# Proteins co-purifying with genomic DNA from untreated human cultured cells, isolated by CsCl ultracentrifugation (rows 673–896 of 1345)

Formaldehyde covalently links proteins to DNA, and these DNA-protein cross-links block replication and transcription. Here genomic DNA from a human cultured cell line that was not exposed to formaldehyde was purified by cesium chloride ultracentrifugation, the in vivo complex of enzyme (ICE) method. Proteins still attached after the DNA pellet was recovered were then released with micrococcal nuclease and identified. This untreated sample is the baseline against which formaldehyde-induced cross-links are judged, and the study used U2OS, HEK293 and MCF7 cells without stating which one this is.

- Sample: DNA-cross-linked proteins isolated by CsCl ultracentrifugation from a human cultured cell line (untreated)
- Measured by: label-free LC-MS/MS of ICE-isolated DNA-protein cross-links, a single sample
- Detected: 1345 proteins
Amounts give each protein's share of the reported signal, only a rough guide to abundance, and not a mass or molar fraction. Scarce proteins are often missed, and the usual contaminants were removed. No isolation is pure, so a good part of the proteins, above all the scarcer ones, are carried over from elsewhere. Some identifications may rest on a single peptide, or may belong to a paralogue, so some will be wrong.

| rank | gene name | accession | protein name | amount (ppm) | usual location |
| --- | --- | --- | --- | --- | --- |
| 673 | PHF14 | O94880 | PHD finger protein 14 | 21 | nucleus and chromosome |
| 674 | MPHOSPH8 | Q99549 | M-phase phosphoprotein 8 | 21 | nucleus and chromosome |
| 675 | RTCB | Q9Y3I0 | RNA-splicing ligase RtcB homolog | 20 | nucleus and cytoplasm |
| 676 | SYF2 | O95926 | Pre-mRNA-splicing factor SYF2 | 20 | nucleus |
| 677 | MCM3 | P25205 | DNA replication licensing factor MCM3 | 20 | nucleus and chromosome |
| 678 | RBM10 | P98175 | RNA-binding protein 10 | 20 | nucleus |
| 679 | UBL5 | Q9BZL1 | Ubiquitin-like protein 5 | 20 | cytoplasm and nucleus |
| 680 | SLC1A5 | Q15758 | Neutral amino acid transporter B(0) | 20 | cell membrane and melanosome |
| 681 | GNL2 | Q13823 | Nucleolar GTP-binding protein 2 | 19 | nucleus and nucleolus |
| 682 | CLTC | Q00610 | Clathrin heavy chain 1 | 19 | cytoplasmic vesicle membrane and membrane |
| 683 | RPRD2 | Q5VT52 | Regulation of nuclear pre-mRNA domain-containing protein 2 | 19 |  |
| 684 | RPL37 | P61927 | Large ribosomal subunit protein eL37 | 19 | cytoplasm |
| 685 | S100A10 | P60903 | Protein S100-A10 | 19 |  |
| 686 | SEPTIN11 | Q9NVA2 | Septin-11 | 19 | cytoplasm and cytoskeleton |
| 687 | CLTA | P09496 | Clathrin light chain A | 19 | cytoplasmic vesicle membrane and membrane |
| 688 | RPS3 | P23396 | Small ribosomal subunit protein uS3 | 19 | cytoplasm and nucleus |
| 689 | FOSL2 | P15408 | Fos-related antigen 2 | 19 | nucleus |
| 690 | POLR2G | P62487 | DNA-directed RNA polymerase II subunit RPB7 | 19 | nucleus |
| 691 | DHX33 | Q9H6R0 | ATP-dependent RNA helicase DHX33 | 19 | nucleus and nucleolus |
| 692 | NUP42 | O15504 | Nucleoporin NUP42 | 18 | nucleus and nuclear pore complex |
| 693 | LUC7L3 | O95232 | Luc7-like protein 3 | 18 | nucleus |
| 694 | THOC2 | Q8NI27 | THO complex subunit 2 | 18 | nucleus and cytoplasm |
| 695 | ADAMTS5 | Q9UNA0 | A disintegrin and metalloproteinase with thrombospondin motifs 5 | 18 | secreted and extracellular space |
| 696 | ZMYM4 | Q5VZL5 | Zinc finger MYM-type protein 4 | 18 |  |
| 697 | DNAJB11 | Q9UBS4 | DnaJ homolog subfamily B member 11 | 18 | endoplasmic reticulum |
| 698 | CDCA5 | Q96FF9 | Sororin | 18 | nucleus and chromosome |
| 699 | SRSF5 | Q13243 | Serine/arginine-rich splicing factor 5 | 18 | nucleus |
| 700 | EXOSC4 | Q9NPD3 | Exosome complex component RRP41 | 18 | cytoplasm and nucleus |
| 701 | LSM7 | Q9UK45 | U6 snRNA-associated Sm-like protein LSm7 | 18 | nucleus |
| 702 | KIF11 | P52732 | Kinesin-like protein KIF11 | 17 | cytoplasm and cytoskeleton |
| 703 | CHAF1A | Q13111 | Chromatin assembly factor 1 subunit A | 17 | nucleus |
| 704 | CD151 | P48509 | CD151 antigen | 17 | cell membrane |
| 705 | SLX9 | Q9NSI2 | Ribosome biogenesis protein SLX9 homolog | 17 | nucleus and nucleolus |
| 706 | PPP1CA | P62136 | Serine/threonine-protein phosphatase PP1-alpha catalytic subunit | 17 | cytoplasm and nucleus |
| 707 | PLXNB2 | O15031 | Plexin-B2 | 17 | cell membrane |
| 708 | BIRC5 | O15392 | Baculoviral IAP repeat-containing protein 5 | 17 | cytoplasm and nucleus |
| 709 | DHX30 | Q7L2E3 | ATP-dependent RNA helicase DHX30 | 17 | cytoplasm and mitochondrion |
| 710 | RPS24 | P62847 | Small ribosomal subunit protein eS24 | 17 | cytoplasm and nucleus |
| 711 | ING5 | Q8WYH8 | Inhibitor of growth protein 5 | 17 | nucleus and chromosome |
| 712 | USP42 | Q9H9J4 | Ubiquitin carboxyl-terminal hydrolase 42 | 16 |  |
| 713 | SRRT | Q9BXP5 | Serrate RNA effector molecule homolog | 16 | nucleus and nucleoplasm |
| 714 | LAMP1 | P11279 | Lysosome-associated membrane glycoprotein 1 | 16 | lysosome and endosome membrane |
| 715 | BSG | P35613 | Basigin | 16 | melanosome and cell membrane |
| 716 | NOVA2 | Q9UNW9 | RNA-binding protein Nova-2 | 16 | nucleus |
| 717 | RSL24D1 | Q9UHA3 | Probable ribosome biogenesis protein RLP24 | 16 | nucleus and nucleolus |
| 718 | FEN1 | P39748 | Flap endonuclease 1 | 16 | nucleus and nucleolus |
| 719 | DMAP1 | Q9NPF5 | DNA methyltransferase 1-associated protein 1 | 16 | nucleus and cytoplasm |
| 720 | CPSF6 | Q16630 | Cleavage and polyadenylation specificity factor subunit 6 | 15 | nucleus and nucleoplasm |
| 721 | RBFOX2 | O43251 | RNA binding protein fox-1 homolog 2 | 15 | nucleus and cytoplasm |
| 722 | SMARCB1 | Q12824 | SWI/SNF-related matrix-associated actin-dependent regulator of chromatin subfamily B member 1 | 15 | nucleus |
| 723 | SKP1 | P63208 | S-phase kinase-associated protein 1 | 15 |  |
| 724 | ADGB | Q8N7X0 | Androglobin | 15 | cell projection and cilium |
| 725 | PPP2R5A | Q15172 | Serine/threonine-protein phosphatase 2A 56 kDa regulatory subunit alpha isoform | 15 | cytoplasm and nucleus |
| 726 | PPIA | P62937 | Peptidyl-prolyl cis-trans isomerase A | 15 | cytoplasm and secreted |
| 727 | DDX3X | O00571 | ATP-dependent RNA helicase DDX3X | 15 | cell membrane and nucleus |
| 728 | PRRC2A | P48634 | Protein PRRC2A | 15 | cytoplasm and nucleus |
| 729 | MCAM | P43121 | Cell surface glycoprotein MUC18 | 15 | membrane |
| 730 | HSPE1 | P61604 | 10 kDa heat shock protein, mitochondrial | 15 | mitochondrion |
| 731 | SIN3A | Q96ST3 | Paired amphipathic helix protein Sin3a | 15 | nucleus and nucleolus |
| 732 | HSPD1 | P10809 | 60 kDa heat shock protein, mitochondrial | 15 | mitochondrion |
| 733 | THOC1 | Q96FV9 | THO complex subunit 1 | 15 | nucleus and nucleoplasm |
| 734 | MTMR1 | Q13613 | Phosphatidylinositol-3-phosphate phosphatase MTMR1 | 15 | cell membrane and cytoplasm |
| 735 | LYAR | Q9NX58 | Cell growth-regulating nucleolar protein | 15 | nucleus and nucleolus |
| 736 | STKLD1 | Q8NE28 | Serine/threonine kinase-like domain-containing protein STKLD1 | 15 |  |
| 737 | RAB11A | P62491 | Ras-related protein Rab-11A | 15 | cell membrane and endosome membrane |
| 738 | COLGALT1 | Q8NBJ5 | Procollagen galactosyltransferase 1 | 15 | endoplasmic reticulum |
| 739 | CPSF1 | Q10570 | Cleavage and polyadenylation specificity factor subunit 1 | 15 | nucleus and nucleoplasm |
| 740 | EXOSC2 | Q13868 | Exosome complex component RRP4 | 15 | cytoplasm and nucleus |
| 741 | ZNF185 | O15231 | Zinc finger protein 185 | 14 | cytoplasm and cytoskeleton |
| 742 | AHCTF1 | Q8WYP5 | Protein ELYS | 14 | cytoplasm and nucleus |
| 743 | UHRF1 | Q96T88 | E3 ubiquitin-protein ligase UHRF1 | 14 | nucleus |
| 744 | LSM3 | P62310 | U6 snRNA-associated Sm-like protein LSm3 | 14 | nucleus |
| 745 | CTNNB1 | P35222 | Catenin beta-1 | 14 | cytoplasm and nucleus |
| 746 | THOC5 | Q13769 | THO complex subunit 5 | 14 | nucleus and cytoplasm |
| 747 | HMGB3 | O15347 | High mobility group protein B3 | 14 | nucleus and chromosome |
| 748 | BPTF | Q12830 | Nucleosome-remodeling factor subunit BPTF | 14 | cytoplasm and nucleus |
| 749 | STAG2 | Q8N3U4 | Cohesin subunit SA-2 | 14 | nucleus and chromosome |
| 750 | PPP1R9B | Q96SB3 | Neurabin-2 | 14 | cytoplasm and cytoskeleton |
| 751 | PPP1CB | P62140 | Serine/threonine-protein phosphatase PP1-beta catalytic subunit | 14 | cytoplasm and nucleus |
| 752 | ZNF512 | Q96ME7 | Zinc finger protein 512 | 14 | nucleus |
| 753 | LSM6 | P62312 | U6 snRNA-associated Sm-like protein LSm6 | 14 | cytoplasm and nucleus |
| 754 | GTF3C2 | Q8WUA4 | General transcription factor 3C polypeptide 2 | 14 | nucleus |
| 755 | PALM2AKAP2 | Q9Y2D5 | PALM2-AKAP2 fusion protein | 14 | apical cell membrane |
| 756 | PINX1 | Q96BK5 | PIN2/TERF1-interacting telomerase inhibitor 1 | 13 | nucleus and nucleolus |
| 757 | TCF20 | Q9UGU0 | Transcription factor 20 | 13 | nucleus |
| 758 | RBM15 | Q96T37 | RNA-binding protein 15 | 13 | nucleus and nucleoplasm |
| 759 | CENPP | Q6IPU0 | Centromere protein P | 13 | nucleus and chromosome |
| 760 | EXOSC8 | Q96B26 | Exosome complex component RRP43 | 13 | cytoplasm and nucleus |
| 761 | PRPF4 | O43172 | U4/U6 small nuclear ribonucleoprotein Prp4 | 13 | nucleus |
| 762 | SEC13 | P55735 | Protein SEC13 homolog | 13 | cytoplasmic vesicle and copii-coated vesicle membrane |
| 763 | SNRPC | P09234 | U1 small nuclear ribonucleoprotein C | 13 | nucleus |
| 764 | ARID1A | O14497 | AT-rich interactive domain-containing protein 1A | 13 | nucleus |
| 765 | EXOSC9 | Q06265 | Exosome complex component RRP45 | 13 | cytoplasm and nucleus |
| 766 | LAS1L | Q9Y4W2 | Ribosomal biogenesis protein LAS1L | 13 | nucleus and nucleolus |
| 767 | CENPW | Q5EE01 | Centromere protein W | 13 | nucleus and chromosome |
| 768 | BTAF1 | O14981 | TATA-binding protein-associated factor 172 | 13 | nucleus |
| 769 | WIZ | O95785 | Protein Wiz | 13 | nucleus |
| 770 | PDS5A | Q29RF7 | Sister chromatid cohesion protein PDS5 homolog A | 13 | nucleus |
| 771 | PHB1 | P35232 | Prohibitin 1 | 13 | mitochondrion and nucleus |
| 772 | KIF2C | Q99661 | Kinesin-like protein KIF2C | 13 | cytoplasm and cytoskeleton |
| 773 | WDR74 | Q6RFH5 | WD repeat-containing protein 74 | 13 | nucleus and nucleolus |
| 774 | NUP37 | Q8NFH4 | Nucleoporin Nup37 | 12 | chromosome and centromere |
| 775 | PDLIM4 | P50479 | PDZ and LIM domain protein 4 | 12 | cytoplasm and cytoskeleton |
| 776 | H2AX | P16104 | Histone H2AX | 12 | nucleus and chromosome |
| 777 | TBC1D23 | Q9NUY8 | TBC1 domain family member 23 | 12 | Golgi and cytoplasmic vesicle |
| 778 | EXOSC7 | Q15024 | Exosome complex component RRP42 | 12 | nucleus and nucleolus |
| 779 | SYMPK | Q92797 | Symplekin | 12 | cytoplasm and cytoskeleton |
| 780 | RAB1B | Q9H0U4 | Ras-related protein Rab-1B | 12 | cytoplasm and membrane |
| 781 | CSRP1 | P21291 | Cysteine and glycine-rich protein 1 | 12 | nucleus |
| 782 | POLR1B | Q9H9Y6 | DNA-directed RNA polymerase I subunit RPA2 | 12 | nucleus and nucleolus |
| 783 | TCERG1 | O14776 | Transcription elongation regulator 1 | 12 | nucleus |
| 784 | PRKDC | P78527 | DNA-dependent protein kinase catalytic subunit | 12 | nucleus and nucleolus |
| 785 | SEH1L | Q96EE3 | Nucleoporin SEH1 | 12 | chromosome and centromere |
| 786 | SRRM1 | Q8IYB3 | Serine/arginine repetitive matrix protein 1 | 11 | nucleus |
| 787 | GPATCH4 | Q5T3I0 | G patch domain-containing protein 4 | 11 |  |
| 788 | FGD6 | Q6ZV73 | FYVE, RhoGEF and PH domain-containing protein 6 | 11 | cytoplasm and cytoskeleton |
| 789 | POLR1E | Q9GZS1 | DNA-directed RNA polymerase I subunit RPA49 | 11 | nucleus and nucleolus |
| 790 | PPIL2 | Q13356 | RING-type E3 ubiquitin-protein ligase PPIL2 | 11 | nucleus |
| 791 | CSTF3 | Q12996 | Cleavage stimulation factor subunit 3 | 11 | nucleus |
| 792 | MDC1 | Q14676 | Mediator of DNA damage checkpoint protein 1 | 11 | nucleus and chromosome |
| 793 | GTF3C1 | Q12789 | General transcription factor 3C polypeptide 1 | 11 | nucleus |
| 794 | LSM2 | Q9Y333 | U6 snRNA-associated Sm-like protein LSm2 | 11 | nucleus |
| 795 | DNAJC8 | O75937 | DnaJ homolog subfamily C member 8 | 11 | nucleus |
| 796 | TASOR | Q9UK61 | Protein TASOR | 11 | nucleus and chromosome |
| 797 | NUP85 | Q9BW27 | Nuclear pore complex protein Nup85 | 11 | nucleus and nuclear pore complex |
| 798 | NCF1B | A6NI72 | Putative neutrophil cytosol factor 1B | 11 | cytoplasm |
| 799 | PPHLN1 | Q8NEY8 | Periphilin-1 | 11 | nucleus and cytoplasm |
| 800 | CEP135 | Q66GS9 | Centrosomal protein of 135 kDa | 11 | cytoplasm and cytoskeleton |
| 801 | WDR5 | P61964 | WD repeat-containing protein 5 | 11 | nucleus |
| 802 | PSIP1 | O75475 | PC4 and SFRS1-interacting protein | 11 | nucleus |
| 803 | OGT | O15294 | UDP-N-acetylglucosamine--peptide N-acetylglucosaminyltransferase 110 kDa subunit | 11 | nucleus and cytoplasm |
| 804 | ECT2L | Q008S8 | Epithelial cell-transforming sequence 2 oncogene-like | 11 |  |
| 805 | MECP2 | P51608 | Methyl-CpG-binding protein 2 | 11 | nucleus |
| 806 | NINL | Q9Y2I6 | Ninein-like protein | 11 | cytoplasm and cytoskeleton |
| 807 | GPC1 | P35052 | Glypican-1 | 11 | cell membrane and endosome |
| 808 | CDYL | Q9Y232 | Chromodomain Y-like protein | 11 | nucleus and chromosome |
| 809 | CLK1 | P49759 | Dual specificity protein kinase CLK1 | 11 | nucleus |
| 810 | POLR1G | O15446 | DNA-directed RNA polymerase I subunit RPA34 | 10 | nucleus and nucleolus |
| 811 | SMCHD1 | A6NHR9 | Structural maintenance of chromosomes flexible hinge domain-containing protein 1 | 10 | chromosome |
| 812 | NCOR2 | Q9Y618 | Nuclear receptor corepressor 2 | 10 | nucleus |
| 813 | MIS18BP1 | Q6P0N0 | Mis18-binding protein 1 | 10 | nucleus and chromosome |
| 814 | TNKS1BP1 | Q9C0C2 | 182 kDa tankyrase-1-binding protein | 10 | nucleus and cytoplasm |
| 815 | SLU7 | O95391 | Pre-mRNA-splicing factor SLU7 | 10 | nucleus and cytoplasm |
| 816 | CENPH | Q9H3R5 | Centromere protein H | 10 | nucleus and chromosome |
| 817 | THOC6 | Q86W42 | THO complex subunit 6 | 10 | nucleus |
| 818 | HMGB2 | P26583 | High mobility group protein B2 | 9.9 | nucleus and chromosome |
| 819 | SIPA1 | Q96FS4 | Signal-induced proliferation-associated protein 1 | 9.8 | nucleus and cytoplasm |
| 820 | POLR2J | P52435 | DNA-directed RNA polymerase II subunit RPB11-a | 9.8 | nucleus |
| 821 | DNMT3B | Q9UBC3 | DNA (cytosine-5)-methyltransferase 3B | 9.7 | nucleus |
| 822 | CCT7 | Q99832 | T-complex protein 1 subunit eta | 9.7 | cytoplasm |
| 823 | MAP4 | P27816 | Microtubule-associated protein 4 | 9.7 | cytoplasm and cytoskeleton |
| 824 | ARID2 | Q68CP9 | AT-rich interactive domain-containing protein 2 | 9.6 | nucleus |
| 825 | GTF3C3 | Q9Y5Q9 | General transcription factor 3C polypeptide 3 | 9.5 | nucleus |
| 826 | CHD1 | O14646 | Chromodomain-helicase-DNA-binding protein 1 | 9.4 | nucleus and cytoplasm |
| 827 | SRCAP | Q6ZRS2 | Helicase SRCAP | 9.4 | nucleus |
| 828 | PSPC1 | Q8WXF1 | Paraspeckle component 1 | 9.3 | nucleus and nucleolus |
| 829 | VCL | P18206 | Vinculin | 9.2 | cell membrane and cell junction |
| 830 | RALBP1 | Q15311 | RalA-binding protein 1 | 9.2 | cell membrane and cytoplasm |
| 831 | DDX49 | Q9Y6V7 | Probable ATP-dependent RNA helicase DDX49 | 9 | nucleus and nucleolus |
| 832 | RBX1 | P62877 | E3 ubiquitin-protein ligase RBX1 | 9 | cytoplasm and nucleus |
| 833 | HMGB1 | P09429 | High mobility group protein B1 | 9 | nucleus and chromosome |
| 834 | MSN | P26038 | Moesin | 8.9 | cell membrane and cytoplasm |
| 835 | ZMAT2 | Q96NC0 | Zinc finger matrin-type protein 2 | 8.9 | nucleus |
| 836 | PLAA | Q9Y263 | Phospholipase A-2-activating protein | 8.9 | nucleus and cytoplasm |
| 837 | PODXL | O00592 | Podocalyxin | 8.8 | apical cell membrane and cell projection |
| 838 | ARPC1B | O15143 | Actin-related protein 2/3 complex subunit 1B | 8.8 | cytoplasm and cytoskeleton |
| 839 | DAZAP1 | Q96EP5 | DAZ-associated protein 1 | 8.7 | cytoplasm and nucleus |
| 840 | CIZ1 | Q9ULV3 | Cip1-interacting zinc finger protein | 8.7 | nucleus |
| 841 | G3BP1 | Q13283 | Ras GTPase-activating protein-binding protein 1 | 8.6 | cytoplasm and cytosol |
| 842 | CENPK | Q9BS16 | Centromere protein K | 8.4 | nucleus and chromosome |
| 843 | QARS1 | P47897 | Glutamine--tRNA ligase | 8.3 | cytoplasm and cytosol |
| 844 | DDX42 | Q86XP3 | ATP-dependent RNA helicase DDX42 | 8.3 | cytoplasm and nucleus |
| 845 | C1QBP | Q07021 | Complement component 1 Q subcomponent-binding protein, mitochondrial | 8.3 | mitochondrion and nucleus |
| 846 | SUGP1 | Q8IWZ8 | SURP and G-patch domain-containing protein 1 | 8.3 | nucleus |
| 847 | MYL9 | P24844 | Myosin regulatory light polypeptide 9 | 8.2 | cytoplasm and cytoskeleton |
| 848 | GNG12 | Q9UBI6 | Guanine nucleotide-binding protein G(I)/G(S)/G(O) subunit gamma-12 | 8.2 | cell membrane |
| 849 | C11orf98 | E9PRG8 | Uncharacterized protein C11orf98 | 8.2 |  |
| 850 | DDX1 | Q92499 | ATP-dependent RNA helicase DDX1 | 8.2 | nucleus and cytoplasm |
| 851 | COIL | P38432 | Coilin | 8.2 | nucleus and cajal body |
| 852 | PRDX2 | P32119 | Peroxiredoxin-2 | 8.1 | cytoplasm |
| 853 | DIMT1 | Q9UNQ2 | Dimethyladenosine transferase | 8.1 | nucleus and nucleoplasm |
| 854 | CHLSN | Q9BRJ6 | Protein cholesin | 8.1 | secreted |
| 855 | RIOX1 | Q9H6W3 | Ribosomal oxygenase 1 | 8.1 | nucleus and nucleolus |
| 856 | SERBP1 | Q8NC51 | SERPINE1 mRNA-binding protein 1 | 8.1 | cytoplasm and nucleus |
| 857 | CPSF3 | Q9UKF6 | Cleavage and polyadenylation specificity factor subunit 3 | 8 | nucleus |
| 858 | YWHAZ | P63104 | 14-3-3 protein zeta/delta | 8 | cytoplasm and melanosome |
| 859 | POP1 | Q99575 | Ribonucleases P/MRP protein subunit POP1 | 7.8 | nucleus and nucleolus |
| 860 | HMGN5 | P82970 | High mobility group nucleosome-binding domain-containing protein 5 | 7.8 | nucleus |
| 861 | NLE1 | Q9NVX2 | Notchless protein homolog 1 | 7.8 | nucleus and nucleolus |
| 862 | PAGR1 | Q9BTK6 | PAXIP1-associated glutamate-rich protein 1 | 7.8 | nucleus |
| 863 | RFC2 | P35250 | Replication factor C subunit 2 | 7.8 | nucleus |
| 864 | TRIP12 | Q14669 | E3 ubiquitin-protein ligase TRIP12 | 7.7 | nucleus and nucleoplasm |
| 865 | RPSA2 | A0A8I5KQE6 | Small ribosomal subunit protein uS2B | 7.7 | cell membrane and cytoplasm |
| 866 | GAR1 | Q9NY12 | H/ACA ribonucleoprotein complex subunit 1 | 7.7 | nucleus and nucleolus |
| 867 | CACTIN | Q8WUQ7 | Splicing factor Cactin | 7.7 | nucleus and cytoplasm |
| 868 | RPS20 | P60866 | Small ribosomal subunit protein uS10 | 7.7 | cytoplasm |
| 869 | PHF10 | Q8WUB8 | PHD finger protein 10 | 7.7 | nucleus |
| 870 | RPP25L | Q8N5L8 | Ribonuclease P protein subunit p25-like protein | 7.7 | nucleus |
| 871 | MTA1 | Q13330 | Metastasis-associated protein MTA1 | 7.7 | nucleus and cytoplasm |
| 872 | CTNND1 | O60716 | Catenin delta-1 | 7.6 | cell junction and adherens junction |
| 873 | MTX2 | O75431 | Metaxin-2 | 7.6 | mitochondrion |
| 874 | CENPI | Q92674 | Centromere protein I | 7.6 | nucleus and chromosome |
| 875 | TIAL1 | Q01085 | Nucleolysin TIAR | 7.6 | nucleus and cytoplasm |
| 876 | FAF1 | Q9UNN5 | FAS-associated factor 1 | 7.6 | nucleus |
| 877 | URB2 | Q14146 | Unhealthy ribosome biogenesis protein 2 homolog | 7.5 | nucleus and nucleolus |
| 878 | STEEP1 | Q9H5V9 | STING ER exit protein | 7.5 | cytoplasm and endoplasmic reticulum |
| 879 | PSMD7 | P51665 | 26S proteasome non-ATPase regulatory subunit 7 | 7.5 |  |
| 880 | SUPT4H1 | P63272 | Transcription elongation factor SPT4 | 7.4 | nucleus |
| 881 | VPS72 | Q15906 | Vacuolar protein sorting-associated protein 72 homolog | 7.4 | nucleus |
| 882 | MRC2 | Q9UBG0 | C-type mannose receptor 2 | 7.3 | membrane |
| 883 | NSMCE1 | Q8WV22 | Non-structural maintenance of chromosomes element 1 homolog | 7.3 | nucleus and chromosome |
| 884 | SUPT5H | O00267 | Transcription elongation factor SPT5 | 7.3 | nucleus |
| 885 | LONRF3 | Q496Y0 | LON peptidase N-terminal domain and RING finger protein 3 | 7.2 |  |
| 886 | PPP2CA | P67775 | Serine/threonine-protein phosphatase 2A catalytic subunit alpha isoform | 7.2 | cytoplasm and nucleus |
| 887 | ZC3HAV1 | Q7Z2W4 | Zinc finger CCCH-type antiviral protein 1 | 7.2 | cytoplasm and nucleus |
| 888 | GNAI3 | P08754 | Guanine nucleotide-binding protein G(i) subunit alpha-3 | 7.2 | cytoplasm and cell membrane |
| 889 | INO80B | Q9C086 | INO80 complex subunit B | 7.1 | nucleus and nucleolus |
| 890 | FYTTD1 | Q96QD9 | UAP56-interacting factor | 7.1 | nucleus and nucleoplasm |
| 891 | HOXA13 | P31271 | Homeobox protein Hox-A13 | 7.1 | nucleus |
| 892 | NUP43 | Q8NFH3 | Nucleoporin Nup43 | 7.1 | chromosome and centromere |
| 893 | ITGB3BP | Q13352 | Centromere protein R | 7.1 | nucleus and chromosome |
| 894 | MIDEAS | Q6PJG2 | Mitotic deacetylase-associated SANT domain protein | 7 | nucleus |
| 895 | PUF60 | Q9UHX1 | Poly(U)-binding-splicing factor PUF60 | 7 | nucleus |
| 896 | UBE2I | P63279 | SUMO-conjugating enzyme UBC9 | 7 | nucleus and cytoplasm |